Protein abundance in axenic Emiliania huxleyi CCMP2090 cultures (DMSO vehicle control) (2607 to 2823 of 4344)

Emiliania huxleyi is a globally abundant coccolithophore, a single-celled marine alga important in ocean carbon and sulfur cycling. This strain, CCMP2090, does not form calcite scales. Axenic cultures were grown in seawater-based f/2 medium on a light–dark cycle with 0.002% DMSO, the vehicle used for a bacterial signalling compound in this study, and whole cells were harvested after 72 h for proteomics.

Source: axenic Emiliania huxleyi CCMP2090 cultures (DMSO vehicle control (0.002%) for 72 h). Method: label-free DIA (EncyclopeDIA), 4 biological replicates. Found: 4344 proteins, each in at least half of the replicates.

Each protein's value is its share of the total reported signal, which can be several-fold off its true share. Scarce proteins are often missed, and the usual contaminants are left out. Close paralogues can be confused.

rank	gene	description	amount (ppm)
2607	EMIHUDRAFT_106658	Uncharacterized protein	16
2608	EMIHUDRAFT_467381	6-phosphofructo-2-kinase domain-containing protein	16
2609	EMIHUDRAFT_216761	DNA damage-binding protein CMR1	16
2610	EMIHUDRAFT_225177	Spt4/RpoE2 zinc finger domain-containing protein	16
2611	EMIHUDRAFT_365923	phosphoserine phosphatase	16
2612	EMIHUDRAFT_462336	Uncharacterized protein	16
2613	EMIHUDRAFT_436411	Uncharacterized protein	16
2614	EMIHUDRAFT_426057	Arsenite methyltransferase	16
2615	EMIHUDRAFT_451735	Uncharacterized protein	16
2616	EMIHUDRAFT_448412	Chromo domain-containing protein	16
2617	EMIHUDRAFT_79644	Phosphoribosyltransferase domain-containing protein	16
2618	EMIHUDRAFT_199455	Serine/threonine-protein phosphatase PGAM5, mitochondrial	16
2619	EMIHUDRAFT_437554	NADH:ubiquinone oxidoreductase intermediate-associated protein 30 domain-containing protein	16
2620	EMIHUDRAFT_416720	WDR5-like beta-propeller domain-containing protein	16
2621	EMIHUDRAFT_432843	Uncharacterized protein	16
2622	EMIHUDRAFT_433885	Uncharacterized protein	16
2623	EMIHUDRAFT_211649	Uncharacterized protein	16
2624	EMIHUDRAFT_211456	Uncharacterized protein	16
2625	EMIHUDRAFT_444124	NAD(P)-binding domain-containing protein	16
2626	EMIHUDRAFT_231620	(R)-citramalate synthase	16
2627	EMIHUDRAFT_109685	Uncharacterized protein	16
2628	ARP2	Actin-related protein 2	16
2629	EMIHUDRAFT_113611	START domain-containing protein	16
2630	CMPDT	chorismate mutase	16
2631	EMIHUDRAFT_118809	Uncharacterized protein	16
2632	EMIHUDRAFT_353911	Uncharacterized protein	16
2633	EMIHUDRAFT_439615	Uncharacterized protein	16
2634	EMIHUDRAFT_450719	Nucleotide-diphospho-sugar transferase domain-containing protein	16
2635	EMIHUDRAFT_117789	Uncharacterized protein	16
2636	EMIHUDRAFT_119919	Nuclear pore complex protein	16
2637	EMIHUDRAFT_443580	Transcription initiation factor IIF subunit alpha	16
2638	EMIHUDRAFT_471269	Uncharacterized protein	16
2639	EMIHUDRAFT_435150	Uncharacterized protein	16
2640	EMIHUDRAFT_200654	VDE lipocalin domain-containing protein	16
2641	EMIHUDRAFT_102422	Sphingosine-1-phosphate lyase	16
2642	EMIHUDRAFT_46228	Pre-mRNA-splicing factor ISY1	16
2643	EMIHUDRAFT_217579	Putative stomatin-like protein	16
2644	EMIHUDRAFT_212511	G-patch domain-containing protein	16
2645	EMIHUDRAFT_448382	RNA helicase	16
2646	EMIHUDRAFT_211251	Uncharacterized protein	16
2647	EMIHUDRAFT_196278	Amidase	16
2648	EMIHUDRAFT_461366	PCIF1 WW domain-containing protein	16
2649	EMIHUDRAFT_310517	Uncharacterized protein	16
2650	EMIHUDRAFT_102068	Thioredoxin domain-containing protein	15
2651	EMIHUDRAFT_71725	Phospholipase/carboxylesterase/thioesterase domain-containing protein	15
2652	EMIHUDRAFT_61734	Uncharacterized protein	15
2653	EMIHUDRAFT_213584	Uncharacterized protein	15
2654	EMIHUDRAFT_68584	THIF-type NAD/FAD binding fold domain-containing protein	15
2655	EMIHUDRAFT_454486	Uncharacterized protein	15
2656	EMIHUDRAFT_433232	Uncharacterized protein	15
2657	EMIHUDRAFT_454431	Thioredoxin domain-containing protein	15
2658	EMIHUDRAFT_469945	VWFA domain-containing protein	15
2659	EMIHUDRAFT_450670	NADP-dependent oxidoreductase domain-containing protein	15
2660	EMIHUDRAFT_102428	SET domain-containing protein	15
2661	EMIHUDRAFT_432471	Uncharacterized protein	15
2662	EMIHUDRAFT_108180	Saposin B-type domain-containing protein	15
2663	EMIHUDRAFT_105775	Translocase of outer mitochondrial membrane complex, subunit TOM70/TOM72	15
2664	EMIHUDRAFT_468238	CS domain-containing protein	15
2665	EMIHUDRAFT_457303	beta-glucosidase	15
2666	VDE2	Violaxanthin de-epoxidase	15
2667	EMIHUDRAFT_444285	Alternative oxidase	15
2668	EMIHUDRAFT_220180	Sulfotransferase domain-containing protein	15
2669	EMIHUDRAFT_462827	C3H1-type domain-containing protein	15
2670	EMIHUDRAFT_76927	Transaldolase	15
2671	EMIHUDRAFT_118474	Diphthine--ammonia ligase	15
2672	EMIHUDRAFT_434941	EF-hand domain-containing protein	15
2673	EMIHUDRAFT_106820	Alpha-tubulin	15
2674	EMIHUDRAFT_471657	Uncharacterized protein	15
2675	EMIHUDRAFT_433012	Uncharacterized protein	15
2676	EMIHUDRAFT_203626	Uncharacterized protein	15
2677	EMIHUDRAFT_349113	Glutathione S-transferase	15
2678	EMIHUDRAFT_47653	Nuclear cap-binding protein subunit 2	15
2679	EMIHUDRAFT_225987	Ubiquitin conjugation factor E4 core domain-containing protein	15
2680	EMIHUDRAFT_110736	Thioesterase domain-containing protein	15
2681	EMIHUDRAFT_452339	Uncharacterized protein	15
2682	EMIHUDRAFT_459170	Calmodulin	15
2683	MAPK6	Mitogen-activated protein kinase	15
2684	EMIHUDRAFT_426521	Putative ABC transporter	15
2685	EMIHUDRAFT_417491	6-phosphofructo-2-kinase domain-containing protein	15
2686	EMIHUDRAFT_225666	NAD(P)-binding domain-containing protein	15
2687	EMIHUDRAFT_200297	DNA helicase	15
2688	EMIHUDRAFT_214135	riboflavin kinase	15
2689	EMIHUDRAFT_216089	Bromo domain-containing protein	15
2690	EMIHUDRAFT_217198	FAD-binding PCMH-type domain-containing protein	15
2691	EMIHUDRAFT_119685	Uncharacterized protein	15
2692	EMIHUDRAFT_56347	Uncharacterized protein	15
2693	EMIHUDRAFT_360959	Putative short chain dehyodrogenase	15
2694	EMIHUDRAFT_121139	EF-hand domain-containing protein	15
2695	EMIHUDRAFT_452355	Uncharacterized protein	14
2696	EMIHUDRAFT_116875	Uncharacterized protein	14
2697	EMIHUDRAFT_462658	Uncharacterized protein	14
2698	EMIHUDRAFT_69753	Adaptor protein ClpS core domain-containing protein	14
2699	EMIHUDRAFT_448739	Small ribosomal subunit protein mS29	14
2700	EMIHUDRAFT_469845	26S proteasome non-ATPase regulatory subunit 2 homolog	14
2701	EMIHUDRAFT_421892	Heat shock protein 70	14
2702	EMIHUDRAFT_62524	Ribosome biogenesis protein WDR12 homolog	14
2703	EMIHUDRAFT_114233	RRM domain-containing protein	14
2704	EMIHUDRAFT_66467	asparagine synthase (glutamine-hydrolyzing)	14
2705	EMIHUDRAFT_427214	DNA damage-binding protein 1	14
2706	EMIHUDRAFT_469739	U-box domain-containing protein	14
2707	EMIHUDRAFT_198742	peptidylprolyl isomerase	14
2708	EMIHUDRAFT_453232	Uncharacterized protein	14
2709	EMIHUDRAFT_450646	Uncharacterized protein	14
2710	EMIHUDRAFT_106318	3-hydroxyisobutyryl-CoA hydrolase	14
2711	EMIHUDRAFT_418276	ATP-dependent DNA helicase	14
2712	EMIHUDRAFT_201303	Uncharacterized protein	14
2713	EMIHUDRAFT_313221	Sideroflexin	14
2714	EMIHUDRAFT_42019	Cleavage stimulation factor 50 kDa subunit	14
2715	EMIHUDRAFT_439391	Fe2OG dioxygenase domain-containing protein	14
2716	EMIHUDRAFT_238059	FAD dependent oxidoreductase domain-containing protein	14
2717	URE1	Urease	14
2718	EMIHUDRAFT_446972	Acyl-CoA dehydrogenase/oxidase C-terminal domain-containing protein	14
2719	EMIHUDRAFT_453155	Nucleoporin NSP1-like C-terminal domain-containing protein	14
2720	EMIHUDRAFT_216021	PSP proline-rich domain-containing protein	14
2721	EMIHUDRAFT_52327	mannose-6-phosphate isomerase	14
2722	EMIHUDRAFT_440932	Uncharacterized protein	14
2723	AEP1	Asparaginyl endopeptidase	14
2724	EMIHUDRAFT_104702	ADF-H domain-containing protein	14
2725	GGCT1	gamma-glutamylcyclotransferase	14
2726	EMIHUDRAFT_217232	peptide-methionine (S)-S-oxide reductase	14
2727	EMIHUDRAFT_449531	Uncharacterized protein	14
2728	EMIHUDRAFT_452826	THIF-type NAD/FAD binding fold domain-containing protein	14
2729	Sly1-1	Sly1, SM superfamily protein	14
2730	EMIHUDRAFT_66660	Uncharacterized protein	14
2731	EMIHUDRAFT_466218	OBG-type G domain-containing protein	14
2732	EMIHUDRAFT_434765	Nucleolar protein 16	14
2733	EMIHUDRAFT_54868	Prenyl transferase	14
2734	EMIHUDRAFT_108014	Guanine nucleotide-binding protein-like 3 N-terminal domain-containing protein	14
2735	EMIHUDRAFT_208014	SUZ-C domain-containing protein	14
2736	EMIHUDRAFT_107479	Major facilitator superfamily (MFS) profile domain-containing protein	14
2737	EMIHUDRAFT_45905	Thioredoxin domain-containing protein	14
2738	EMIHUDRAFT_421168	Apple domain-containing protein	14
2739	EMIHUDRAFT_67329	J domain-containing protein	14
2740	EMIHUDRAFT_437131	NADH dehydrogenase [ubiquinone] 1 alpha subcomplex subunit 12	14
2741	EMIHUDRAFT_440369	D-3-phosphoglycerate dehydrogenase	14
2742	KAS2	beta-ketoacyl-[acyl-carrier-protein] synthase I	13
2743	EMIHUDRAFT_469488	RCC1-like domain-containing protein	13
2744	EMIHUDRAFT_442831	HTH myb-type domain-containing protein	13
2745	EMIHUDRAFT_420248	Uncharacterized protein	13
2746	EMIHUDRAFT_199512	SAM domain-containing protein	13
2747	EMIHUDRAFT_68570	tyrosine--tRNA ligase	13
2748	EMIHUDRAFT_230385	UDP-galactose transporter	13
2749	EMIHUDRAFT_247592	Uncharacterized protein	13
2750	EMIHUDRAFT_448933	Importin N-terminal domain-containing protein	13
2751	EMIHUDRAFT_457924	Uncharacterized protein	13
2752	EMIHUDRAFT_230884	CCHC-type domain-containing protein	13
2753	EMIHUDRAFT_212619	Acid phosphatase	13
2754	EMIHUDRAFT_466958	FHA domain-containing protein	13
2755	EMIHUDRAFT_111887	beta-ketoacyl-[acyl-carrier-protein] synthase I	13
2756	EMIHUDRAFT_425734	Pentapeptide repeat-containing protein	13
2757	EMIHUDRAFT_434740	CRAL-TRIO domain-containing protein	13
2758	EMIHUDRAFT_237380	Uncharacterized protein	13
2759	EMIHUDRAFT_217680	Rhodanese domain-containing protein	13
2760	EMIHUDRAFT_61580	Thioredoxin domain-containing protein	13
2761	EMIHUDRAFT_430467	5-oxoprolinase	13
2762	EMIHUDRAFT_254024	CoA-binding domain-containing protein	13
2763	EMIHUDRAFT_435578	Uncharacterized protein	13
2764	EMIHUDRAFT_199908	Ubiquinone biosynthesis protein	13
2765	EMIHUDRAFT_468509	GOLD domain-containing protein	13
2766	EMIHUDRAFT_123255	Uncharacterized protein	13
2767	EMIHUDRAFT_122589	FHA domain-containing protein	13
2768	EMIHUDRAFT_353576	Uncharacterized protein	13
2769	EMIHUDRAFT_461052	Amine oxidase domain-containing protein	13
2770	EMIHUDRAFT_440960	PH domain-containing protein	13
2771	EMIHUDRAFT_461482	FAD dependent oxidoreductase domain-containing protein	13
2772	EMIHUDRAFT_442883	Glycosyltransferase	13
2773	EMIHUDRAFT_465525	Uncharacterized protein	13
2774	EMIHUDRAFT_53434	Ferrochelatase	13
2775	EMIHUDRAFT_433035	Sulfite oxidase	13
2776	EMIHUDRAFT_435809	Uncharacterized protein	13
2777	gpmA	phosphoglycerate mutase (2,3-diphosphoglycerate-dependent)	13
2778	EMIHUDRAFT_218617	Uncharacterized protein	13
2779	EMIHUDRAFT_434762	Gfo/Idh/MocA-like oxidoreductase N-terminal domain-containing protein	13
2780	EHUX00137_LOCUS22612	UDP-galactopyranose mutase C-terminal domain-containing protein	13
2781	EMIHUDRAFT_116083	SAP domain-containing protein	13
2782	EMIHUDRAFT_455577	Adaptor protein ClpS core domain-containing protein	13
2783	EMIHUDRAFT_123885	Uncharacterized protein	13
2784	LSM4	U6 snRNA-associated Sm-like protein LSm4	13
2785	EMIHUDRAFT_103789	Uncharacterized protein	13
2786	PDK4	Protein-serine/threonine kinase	13
2787	EMIHUDRAFT_66090	Pre-mRNA-splicing factor SYF2	13
2788	EMIHUDRAFT_464402	EF-hand domain-containing protein	13
2789	EHUX00137_LOCUS27504	CobQ/CobB/MinD/ParA nucleotide binding domain-containing protein	13
2790	EMIHUDRAFT_253740	Uncharacterized protein	13
2791	EMIHUDRAFT_259427	Uncharacterized protein	13
2792	EMIHUDRAFT_118766	PUB domain-containing protein	13
2793	EMIHUDRAFT_114826	Uncharacterized protein	13
2794	POLD2	DNA polymeras-like protein subunit POLD2	13
2795	EMIHUDRAFT_470200	Hflx-type G domain-containing protein	13
2796	NAGS1	amino-acid N-acetyltransferase	13
2797	EMIHUDRAFT_100973	Translation initiation factor eIF2B subunit delta	13
2798	EMIHUDRAFT_119495	DnaJ, heat shock 40 kDa protein	13
2799	EMIHUDRAFT_434359	TLC domain-containing protein	13
2800	EMIHUDRAFT_449653	Signal recognition particle subunit SRP68	13
2801	EMIHUDRAFT_197387	EF-hand domain-containing protein	13
2802	EMIHUDRAFT_79493	Methyltransferase domain-containing protein	13
2803	EMIHUDRAFT_350992	Iron-sulfur cluster assembly enzyme	13
2804	EMIHUDRAFT_437306	Uncharacterized protein	13
2805	EMIHUDRAFT_219082	Uncharacterized protein	13
2806	EMIHUDRAFT_232476	c-Myc-binding protein	12
2807	EMIHUDRAFT_214459	TOG domain-containing protein	12
2808	EMIHUDRAFT_205421	1-alkyl-2-acetylglycerophosphocholine esterase	12
2809	EMIHUDRAFT_465823	Putative ABC transporter	12
2810	EMIHUDRAFT_459240	EF-hand domain-containing protein	12
2811	RFC5	Putative replication factor C subunit 5	12
2812	EMIHUDRAFT_110249	Uncharacterized protein	12
2813	EMIHUDRAFT_53652	Mitochondrial solute carrier protein	12
2814	EMIHUDRAFT_457715	Chromo domain-containing protein	12
2815	EMIHUDRAFT_121002	Uncharacterized protein	12
2816	EMIHUDRAFT_470646	TIR domain-containing protein	12
2817	EMIHUDRAFT_255944	Cytosolic carboxypeptidase N-terminal domain-containing protein	12
2818	EMIHUDRAFT_449549	Uncharacterized protein	12
2819	EMIHUDRAFT_232388	Stress-response A/B barrel domain-containing protein	12
2820	EMIHUDRAFT_446287	Antistasin-like domain-containing protein	12
2821	EMIHUDRAFT_415391	MI domain-containing protein	12
2822	EMIHUDRAFT_96595	SET domain-containing protein	12
2823	EMIHUDRAFT_199070	Beta-lactamase-related domain-containing protein	12